## inpp5jb Inositol-polyphosphate 5-phosphatase in Danio rerio [E9QIJ6]

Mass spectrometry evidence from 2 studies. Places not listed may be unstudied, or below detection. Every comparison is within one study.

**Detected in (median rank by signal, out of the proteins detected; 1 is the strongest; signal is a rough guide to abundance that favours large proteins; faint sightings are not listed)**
- eye; rank 1200 of 2700 (1 study)
- larva; rank 2000 of 6000 (1 study)

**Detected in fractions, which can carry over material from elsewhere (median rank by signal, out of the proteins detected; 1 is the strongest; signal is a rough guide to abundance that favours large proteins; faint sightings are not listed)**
- retina photoreceptors, outer segments; rank 280 of 1000 (1 study)